Linear (M1) tetraubiquitin versus monoubiquitin pull-downs from salicylic acid-treated Arabidopsis thaliana leaves

Here leaves of four-week-old Arabidopsis plants were taken 24 h after spraying with 0.5 mM salicylic acid, a hormone that switches on systemic defence. Extracts were incubated with beads carrying linear (M1-linked) tetraubiquitin or with monoubiquitin control beads, to find proteins that prefer chains over single ubiquitin.

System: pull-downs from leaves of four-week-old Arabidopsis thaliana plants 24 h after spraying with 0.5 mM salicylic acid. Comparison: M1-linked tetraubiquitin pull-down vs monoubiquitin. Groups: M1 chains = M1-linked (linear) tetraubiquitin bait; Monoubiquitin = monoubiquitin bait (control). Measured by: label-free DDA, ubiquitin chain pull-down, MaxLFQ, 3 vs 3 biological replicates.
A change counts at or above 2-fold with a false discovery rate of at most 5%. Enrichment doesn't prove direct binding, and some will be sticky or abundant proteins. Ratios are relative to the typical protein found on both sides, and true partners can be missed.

Of 637 proteins compared, 42 were enriched.

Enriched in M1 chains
Gene	Accession	Name	Fold	Replicates agreeing	q
RICE2	Q9FNG3	Protein RISC-INTERACTING CLEARING 3'-5' EXORIBONUCLEASE 2	50x	3/3	1e-09
RICE1	Q9SF21	Protein RISC-INTERACTING CLEARING 3'-5' EXORIBONUCLEASE 1	21x	3/3	3e-08
CAT2	P25819	Catalase-2	12x	3/3	9e-09
CAT1	Q96528	Catalase-1	11x	3/3	4e-08
CAT3	Q42547	Catalase-3	8x	3/3	3e-09
TAF15B	Q94KD0	Transcription initiation factor TFIID subunit 15b	5.6x	3/3	7e-06
At3g07010	Q9M8Z8	Probable pectate lyase 8	4.8x	3/3	7e-06
KAB1	O23016	Probable voltage-gated potassium channel subunit beta	4.7x	3/3	5e-06
At1g29670	Q9C7N4	GDSL esterase/lipase At1g29670	4.7x	3/3	7e-08
RBP45B	Q9SAB3	Polyadenylate-binding protein RBP45B	4x	3/3	3e-07
RH11	Q8LA13	DEAD-box ATP-dependent RNA helicase 11	4x	3/3	8e-05
SDH	Q9FJ95	Sorbitol dehydrogenase	2.9x	3/3	4e-05
CRRSP38	Q9LRJ9	Cysteine-rich repeat secretory protein 38	2.4x	3/3	8e-08
HSP70-10	Q9LDZ0	Heat shock 70 kDa protein 10, mitochondrial	2.3x	3/3	1e-05
BXL1	Q9FGY1	Beta-D-xylosidase 1	2.3x	3/3	6e-05
CAD9	P42734	Probable cinnamyl alcohol dehydrogenase 9	2.3x	3/3	1e-05
CYP26-2	F4HTT6	Peptidyl-prolyl cis-trans isomerase CYP26-2, chloroplastic	2.2x	3/3	7e-05
RZ1C	Q8RWN5	Glycine-rich RNA-binding protein RZ1C	2.2x	3/3	9e-05
NIA2	P11035	Nitrate reductase [NADH] 2	2.1x	3/3	0.0001
RH53	Q9LUW5	DEAD-box ATP-dependent RNA helicase 53, mitochondrial	2.1x	3/3	0.0002
PAE7	Q940J8	Pectin acetylesterase 7	2x	3/3	0.0002

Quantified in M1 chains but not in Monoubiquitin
Gene	Accession	Protein	Replicates detected
GAPCP1	Q9SAJ6	Glyceraldehyde-3-phosphate dehydrogenase GAPCP1, chloroplastic	3/3
BIP1	Q9LKR3	Heat shock 70 kDa protein BIP1	3/3
WHY3	Q66GR6	Single-stranded DNA-binding protein WHY3, chloroplastic	3/3
rpl36	P62117	Large ribosomal subunit protein bL36c	3/3
UCRY	Q94K78	Cytochrome b-c1 complex subunit 10, mitochondrial	3/3
AED3	O04496	Aspartyl protease AED3	3/3
SBE2.2	Q9LZS3	1,4-alpha-glucan-branching enzyme 2-2, chloroplastic/amyloplastic	3/3
At5g13450	Q96251	ATP synthase subunit O, mitochondrial	3/3
CLPR4	Q8LB10	ATP-dependent Clp protease proteolytic subunit-related protein 4, chloroplastic	3/3
MORF8	Q9LKA5	Multiple organellar RNA editing factor 8, chloroplastic/mitochondrial	3/3
ASE2	Q9STG9	Amidophosphoribosyltransferase 2, chloroplastic	3/3
ARGAH2	Q9ZPF5	Arginase 2, chloroplastic/mitochondrial	3/3
At1g04680	Q940Q1	Probable pectate lyase 1	3/3
SBT1.6	O49607	Subtilisin-like protease SBT1.6	3/3
ZFN1	Q8GXX7	Zinc finger CCCH domain-containing protein 33	3/3
RNP1	Q8W034	Heterogeneous nuclear ribonucleoprotein 1	3/3
SBE2.1	O23647	1,4-alpha-glucan-branching enzyme 2-1, chloroplastic/amyloplastic	3/3
DAPF	Q9LFG2	Diaminopimelate epimerase, chloroplastic	3/3
RBP47B	Q0WW84	Polyadenylate-binding protein RBP47B	3/3
PECT1	Q9ZVI9	Ethanolamine-phosphate cytidylyltransferase	3/3
XTH7	Q8LER3	Probable xyloglucan endotransglucosylase/hydrolase protein 7	3/3

RICE2, RICE1 and the three catalases are strongly enriched. Several RNA-binding proteins, including TAF15B, RBP45B, RZ1C and the helicase RH11, also rise with the linear chain. Many of the same proteins are enriched by K48-linked chains, so the list is not specific to the linear linkage.